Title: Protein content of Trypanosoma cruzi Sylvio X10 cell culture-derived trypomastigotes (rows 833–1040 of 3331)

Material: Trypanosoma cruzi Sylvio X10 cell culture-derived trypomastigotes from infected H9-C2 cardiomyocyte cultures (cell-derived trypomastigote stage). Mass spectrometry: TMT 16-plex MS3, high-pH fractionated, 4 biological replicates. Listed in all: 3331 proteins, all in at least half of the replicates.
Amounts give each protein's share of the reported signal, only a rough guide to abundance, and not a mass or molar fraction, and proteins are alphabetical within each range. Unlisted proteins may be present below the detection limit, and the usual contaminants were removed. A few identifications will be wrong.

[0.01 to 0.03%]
* C3747_104g109 (MORN repeat-containing protein 1) [A0A2V2WEZ8]
* C3747_104g663c (40S ribosomal protein S14) [A0A2V2VW15]
* C3747_10g952c (40S ribosomal protein S26) [A0A2V2VW33]
* C3747_11g389 (Putative mitochondrial carrier protein) [A0A2V2XGI3]
* C3747_141g14 (Putative cytochrome c oxidase VIII (COX VIII)) [A0A2V2V4Y0]
* C3747_143g655c (Uncharacterized protein) [A0A2V2VHP9]
* C3747_14g197 (START domain-containing protein) [A0A2V2XBR2]
* C3747_15g392 (Putative maoC-like dehydratase) [A0A2V2XAW5]
* C3747_15g396 (Uncharacterized protein) [A0A2V2XC21]
* C3747_19g168 (Putative 60S ribosomal protein L18) [A0A2V2XBF5]
* C3747_1g188 (Non-canonical E2 ubiquitin-conjugating enzyme C-terminal domain-containing protein) [A0A2V2XW40]
* C3747_1g395 (CAAX prenyl protease) [A0A2V2XN30]
* C3747_200g7 (Putative N-acetyltransferase complex ARD1 subunit) [A0A2V2VZ97]
* C3747_234g49 (Trypanosoma Tc-38 (p38) protein domain-containing protein) [A0A2V2VP44]
* C3747_243g33 (Putative cytochrome c oxidase subunit VI) [A0A2V2VAY8]
* C3747_258g25 (Acyl carrier protein) [A0A2V2VL43]
* C3747_344g27 (Putative 60S ribosomal protein) [A0A2V2V4E5]
* C3747_411g14 (Putative retrotransposon hot spot (RHS) protein) [A0A2V2UXR3]
* C3747_49g156 (Uncharacterized protein) [A0A2V2WVT0]
* C3747_4g92 (Prefoldin subunit 3) [A0A2V2XK91]
* C3747_547g11 (Phosphoinositide phospholipase C) [A0A2V2UT55]
* C3747_54g231 (Peripherally associated ATOM36) [A0A2V2WTZ0]
* C3747_55g89 (Nuclear RNA binding domain) [A0A2V2WUW3]
* C3747_69g114 (Uncharacterized protein) [A0A2V2WPI4]
* C3747_81g80 (NLE domain-containing protein) [A0A2V2WKU8]
* C3747_97g183 (Uncharacterized protein) [A0A2V2WI16]
* C4B63_101g21 (FYVE-type domain-containing protein) [A0A2V2UVE9]
* C4B63_106g50 (Putative trans-sialidase, Group V) [A0A2V2USC8]
* C4B63_112g19 (Putative proteasome beta 3 subunit) [A0A2V2UWV1]
* C4B63_112g33 (Putative haloacid dehalogenase hydrolase) [A0A2V2UWW0]
* C4B63_116g14 (Uncharacterized protein) [A0A2V2UQF4]
* C4B63_11g305c (Uncharacterized protein) [A0A2V2VQU0]
* C4B63_11g45 (Metallocarboxypeptidase 1) [A0A2V2VQH4]
* C4B63_11g50 (General negative regulator of transcription subunit 5) [A0A2V2VQP9]
* C4B63_11g70 (Putative mitochondrial RNA binding complex 1 subunit) [A0A2V2VSC8]
* C4B63_127g35 (Putative peptidase) [A0A2V2UQJ0]
* C4B63_13g167 (Putative stress-inducible protein STI1-like) [A0A2V2VSE6]
* C4B63_13g263 (Mannosyltransferase) [A0A2V2VUR3]
* C4B63_13g295 (Putative pumilio/PUF RNA binding protein 6) [A0A2V2VNP1]
* C4B63_143g20 (glutamine synthetase) [A0A2V2VDM5]
* C4B63_14g140 (Putative trans-sialidase, Group I) [A0A2V2VMX1]
* C4B63_14g188 (Uncharacterized protein) [A0A2V2VRF3]
* C4B63_157g33 (AAA+ ATPase domain-containing protein) [A0A2V2UN65]
* C4B63_163g28 (Guanine nucleotide-binding protein subunit beta-like protein) [A0A2V2UQJ6]
* C4B63_16g176 (Neutral sphingomyelinase activation associated factor-like protein) [A0A2V2VLP6]
* C4B63_17g115 (Putative ADP-ribosylation factor GTPase activating protein 1) [A0A2V2VRP2]
* C4B63_17g128 (Putative cleavage and polyadenylation specificity factor-like protein) [A0A2V2VLH2]
* C4B63_18g170 (non-specific serine/threonine protein kinase) [A0A2V2VK17]
* C4B63_18g204 (3-hydroxy-3-methylglutaryl coenzyme A reductase) [A0A2V2VND1]
* C4B63_18g208 (Meiosis-specific nuclear structural protein 1) [A0A2V2VKN8]
* C4B63_18g210 (Translocon-associated protein subunit beta) [A0A2V2VMR4]
* C4B63_18g278 (Putative RNA-binding protein) [A0A2V2VKH0]
* C4B63_18g57 (Abnormal spindle-like microcephaly-associated protein ASH domain-containing protein) [A0A2V2VMX6]
* C4B63_197g25 (Mucin-associated surface protein (MASP)) [A0A2V2UKN7]
* C4B63_198g23 (Putative retrotransposon hot spot (RHS) protein) [A0A2V2UNZ6]
* C4B63_19g195 (Nuclear pore complex protein 158) [A0A2V2VIP8]
* C4B63_19g220 (Putative calpain-like cysteine peptidase) [A0A2V2VLH1]
* C4B63_19g29 (Vesicle-fusing ATPase) [A0A2V2VLW1]
* C4B63_19g46 (Putative retrotransposon hot spot protein (RHS)) [A0A2V2VJ76]
* C4B63_19g80 (Putative epsin) [A0A2V2VIS1]
* C4B63_207g3 (J domain-containing protein) [A0A2V2UKC0]
* C4B63_212g12 (ATPase ASNA1 homolog) [A0A2V2UKQ9]
* C4B63_212g16 (Uncharacterized protein) [A0A2V2UP74]
* C4B63_212g19 (Putative 40S ribosomal protein S21) [A0A2V2UKN4]
* C4B63_21g106 (FLA1-binding protein) [A0A2V2VGU3]
* C4B63_21g264 (Protein transport protein SEC23) [A0A2V2VGU1]
* C4B63_21g33 (Small GTP-binding protein Rab7) [K4ED39]
* C4B63_224g23 (Putative metacaspase) [A0A2V2UKA7]
* C4B63_22g183 (Uncharacterized protein) [A0A2V2VIN4]
* C4B63_23g10 (Putative trans-sialidase, Group VIII) [A0A2V2VFP0]
* C4B63_23g209 (Uncharacterized protein) [A0A2V2VHS4]
* C4B63_23g226 (Right handed beta helix domain-containing protein) [A0A2V2VIS8]
* C4B63_243g12 (Vta1/callose synthase N-terminal domain-containing protein) [A0A2V2UMA9]
* C4B63_24g215 (Putative methyltransferase domain containing protein) [A0A2V2VI73]
* C4B63_251g12 (PH domain-containing protein) [A0A2V2UPB6]
* C4B63_26g206 (glutamine--tRNA ligase) [A0A2V2VGE0]
* C4B63_26g227 (Putative actin-like protein) [A0A2V2VD86]
* C4B63_26g280 (Trans-sialidase) [A0A2V2VDU1]
* C4B63_28g81 (Uncharacterized protein) [A0A2V2VCB5]
* C4B63_28g91 (Kinesin-like protein) [A0A2V2VFR5]
* C4B63_2g354 (Isopentenyl-diphosphate delta-isomerase) [A0A2V2W585]
* C4B63_2g795 (Putative chaperone DNAJ protein) [A0A2V2W1B0]
* C4B63_30g133 (Saccharopine dehydrogenase NADP binding domain-containing protein) [A0A2V2VBC1]
* C4B63_328g10 (Putative multidrug resistance protein E) [A0A2V2UIS0]
* C4B63_32g12 (High-temperature-induced dauer-formation protein) [A0A2V2VA06]
* C4B63_32g221 (Putative Glycerophosphoryl diester phosphodiesterase family) [A0A2V2VCN9]
* C4B63_339g7 (N(6)-L-threonylcarbamoyladenine synthase) [A0A2V2UYJ1]
* C4B63_351g6 (Nucleosome assembly protein) [A0A2V2UH14]
* C4B63_35g191 (6-phosphogluconolactonase) [A0A2V2V950]
* C4B63_38g47 (fructose-bisphosphatase) [A0A2V2VB75]
* C4B63_38g80 (Uncharacterized protein) [A0A2V2V772]
* C4B63_396g13 (FYVE-type domain-containing protein) [A0A2V2UJV0]
* C4B63_40g130 (CCDC81 HU domain-containing protein) [A0A2V2V901]
* C4B63_42g100 (Putative calcium-binding protein) [A0A2V2V607]
* C4B63_42g217 (PPM-type phosphatase domain-containing protein) [A0A2V2V5V6]
* C4B63_480g12 (Putative cysteine peptidase) [A0A2V2UHD2]
* C4B63_4g177 (AAA+ ATPase domain-containing protein) [A0A2V2VYV6]
* C4B63_4g269 (Uncharacterized protein) [A0A2V2W0M6]
* C4B63_4g350 (Putative glycogen synthase kinase 3) [A0A2V2VYS1]
* C4B63_4g92 (19S proteasome non-atpase subunit 8) [A0A2V2VYW7]
* C4B63_51g86 (C2 domain-containing protein) [A0A2V2V1W5]
* C4B63_51g96 (Uncharacterized protein) [A0A2V2V1X5]
* C4B63_56g88 (C2HC/C3H-type domain-containing protein) [A0A2V2V650]
* C4B63_57g88 (rRNA 2'-O-methyltransferase fibrillarin) [A0A2V2V0D8]
* C4B63_59g117 (EF-hand domain-containing family member C2) [A0A2V2V1V6]
* C4B63_69g57 (Putative UMP-CMP kinase, mitochondrial) [A0A2V2UWI9]
* C4B63_6g444 (Putative phosphonopyruvate decarboxylase) [A0A2V2VYZ1]
* C4B63_71g189 (Putative trans-sialidase, Group II) [A0A2V2V0H5]
* C4B63_76g56 (tRNA-binding domain-containing protein) [A0A2V2UWA7]
* C4B63_77g67 (Putative trans-sialidase, Group III) [A0A2V2UWC3]
* C4B63_78g33 (NAD(P)-binding domain-containing protein) [A0A2V2UYD8]
* C4B63_7g234 (Signal recognition particle subunit SRP68) [A0A2V2VWM4]
* C4B63_7g444 (Putative retrotransposon hot spot (RHS) protein) [A0A2V2VV79]
* C4B63_81g59 (Glucokinase) [A0A2V2UV62]
* C4B63_81g92 (Phosphomannomutase) [A0A2V2UYV6]
* C4B63_85g68 (Putative heat shock protein 70 (Hsp70)) [A0A2V2UUL6]
* C4B63_87g15 (Putative Golgi/lysosome glycoprotein 1) [A0A2V2UWV4]
* C4B63_8g162 (Mucin-associated surface protein (MASP)) [A0A2V2VVI4]
* C4B63_9g235 (Putative RNA-binding protein) [A0A2V2VVN6]
* ECC02_000533 (Ubiquitin-like domain-containing protein) [A0A7J6YIL2]
* ECC02_002814 (WASH complex subunit strumpellin) [A0A7J6YDP7]
* ECC02_004124 (Cytochrome b5 heme-binding domain-containing protein) [A0A7J6Y8A7]
* ECC02_004702 (Ribosomal protein S6 NPH2/RS6-like protein) [A0A7J6Y7V0]
* ECC02_008011 (Cyclic nucleotide-binding domain-containing protein) [A0A7J6XYC5]
* ECC02_008601 (Hslvu proteolytic protein) [A0A7J6XVJ5]
* MOQ_003803 (Prohibitin) [K2NBU4]
* MOQ_003806 (Ubiquinol-cytochrome c reductase subunit 7) [K2N325]
* Sx23 (Amastigote cytoplasmic antigen) [Q8ITG1]
* Tc00.1047053503643.30 (Uncharacterized protein) [Q4CY03]
* Tc00.1047053503891.100 (Proteasome subunit beta) [Q4CU77]
* Tc00.1047053506201.70 (Serine/threonine-protein phosphatase) [Q4DG83]
* Tc00.1047053506263.10 (D-isomer specific 2-hydroxyacid dehydrogenase-protein, putative) [Q4CU52]
* Tc00.1047053506401.220 (Electron transfer flavoprotein-ubiquinone oxidoreductase) [Q4E3S1]
* Tc00.1047053506413.80 (Peptidyl-prolyl cis-trans isomerase) [Q4CXV1]
* Tc00.1047053506559.470 (Ribosomal protein L35A, putative) [Q4E581]
* Tc00.1047053507023.230 (Splicing factor 3A, putative) [Q4DZ62]
* Tc00.1047053507649.10 (Radial spoke protein RSP9) [Q4DHW5]
* Tc00.1047053507667.11 (GPI ethanolamine phosphate transferase 3) [Q4CPJ3]
* Tc00.1047053507915.10 (Uncharacterized protein) [Q4CM47]
* Tc00.1047053508409.210 (Hsc70-interacting protein, putative) [Q4DWS5]
* Tc00.1047053508693.20 (DNA topoisomerase I) [Q4DTW1]
* Tc00.1047053509351.4 (Ribosomal protein L38, putative) [Q4CM76]
* Tc00.1047053509353.60 (Calmodulin, putative) [Q4CWP2]
* Tc00.1047053509799.30 (G-actin binding protein, putative) [Q4DIJ8]
* Tc00.1047053510055.60 (Methyltransferase) [Q4DMN3]
* Tc00.1047053510287.10 (Dynein light chain) [Q4CU79]
* Tc00.1047053510359.270 (Mitochondrial RNA-binding protein 2, putative) [Q4E544]
* Tc00.1047053510381.20 (ABC transporter, putative) [Q4CYV3]
* Tc00.1047053510919.9 (Trans-sialidase, putative) [Q4CLW1]
* Tc00.1047053511015.20 (Ribosomal protein S29, putative) [Q4CMS5]
* Tc00.1047053511815.40 (Guide RNA associated protein, GAP2) [Q4DJA1]
* Tc00.1047053511825.63 (peptidylprolyl isomerase) [Q4DQ47]
* TCDM_00103 (Retrotransposon hot spot (RHS) protein) [V5BCU0]
* TCDM_00258 (Ubiquitin carboxyl-terminal hydrolase) [V5BC27]
* TCDM_00457 (Uncharacterized protein) [V5DTF6]
* TCDM_00461 (Intraflagellar transport protein 140) [V5BBR4]
* TCDM_00673 (Uncharacterized protein) [V5C1A8]
* TCDM_00861 (Ubiquitin carboxyl-terminal hydrolase) [V5DSM1]
* TCDM_01135 (Intraflagellar transport protein 122 homolog) [V5BQE7]
* TCDM_01197 (Cytochrome-c oxidase) [V5BA06]
* TCDM_01484 (Importin subunit alpha) [V5B924]
* TCDM_01809 (Choline/carnitine acyltransferase domain-containing protein) [V5BP17]
* TCDM_02008 (ABC transporter) [V5BN71]
* TCDM_02089 (Uncharacterized protein) [V5BSD6]
* TCDM_02137 (Aldehyde dehydrogenase) [V5BX52]
* TCDM_02234 (Uncharacterized protein) [V5BS07]
* TCDM_02249 (Golgi SNARE protein) [V5BMF0]
* TCDM_02459 (IC97/Casc1 N-terminal domain-containing protein) [V5BLS6]
* TCDM_03219 (Uncharacterized protein) [V5BU51]
* TCDM_03990 (Monooxygenase) [V5DIX1]
* TCDM_04429 (Exportin 1) [V5BQR0]
* TCDM_04541 (Serine-threonine kinase receptor-associated protein) [V5BQL6]
* TCDM_05074 (Coatomer subunit epsilon) [V5BJL5]
* TCDM_05507 (Uncharacterized protein) [V5BIT6]
* TCDM_05797 (Dynein axonemal assembly factor 4) [V5BMH6]
* TCDM_05801 (SNAP protein) [V5BHZ3]
* TCDM_05802 (Outer dynein arm docking complex protein) [V5BMI0]
* TCDM_06077 (Kinetoplast DNA-associated protein) [V5BCP2]
* TCDM_06646 (RRM domain-containing protein) [V5BKV0]
* TCDM_06695 (DUF3456 domain-containing protein) [V5AW92]
* TCDM_06838 (Uncharacterized protein) [V5BB58]
* TCDM_06857 (GMP synthase (glutamine-hydrolyzing)) [V5DBV2]
* TCDM_07252 (Coatomer beta subunit) [V5DB39]
* TCDM_07814 (GRAM domain-containing protein) [V5D9R6]
* TCDM_07856 (Dynein heavy chain) [V5BDP2]
* TCDM_08112 (Protein transport protein Sec24C) [V5D902]
* TCDM_08179 (Acetylornithine deacetylase) [V5D8Q5]
* TCDM_08209 (Uncharacterized protein) [V5BCN5]
* TCDM_08220 (ER membrane protein complex subunit 2) [V5B876]
* TCDM_08356 (C2 NT-type domain-containing protein) [V5BH01]
* TCDM_08797 (Uncharacterized protein) [V5BBG5]
* TCDM_09229 (Mak10 subunit) [V5D6H5]
* TCDM_09340 (Kinetoplast polyadenylation/uridylation factor 1) [V5B5M6]
* TCDM_09536 (Basal body component) [V5B9Q6]
* TCDM_09818 (Fe2OG dioxygenase domain-containing protein) [V5AP55]
* TCDM_10080 (Obg-like ATPase 1) [V5B8C6]
* TCDM_10322 (Mucin-associated surface protein (MASP)) [V5D3M1]
* TCDM_10416 (Uncharacterized protein) [V5BC23]
* TCDM_11532 (C3H1-type domain-containing protein) [V5B059]
* TCDM_11671 (Uncharacterized protein) [V5B484]
* TCDM_11729 (Retrotransposon hot spot (RHS) protein) [V5B436]
* TCDM_12383 (Trans-sialidase) [V5AT18]
* TCDM_13639 (DUF3456 domain-containing protein) [V5AMN3]
* TCDM_14024 (Prefoldin subunit 2) [V5DJI3]
* TCDM_14035 (Thioredoxin domain-containing protein) [V5BKZ1]
* TCDM_14134 (Anamorsin C-terminal domain-containing protein) [V5BDG5]
* TCDM_14244 (Poly-zinc finger protein 2) [V5BJZ6]
* TCDM_14270 (peptide-methionine (S)-S-oxide reductase) [V5BTN0]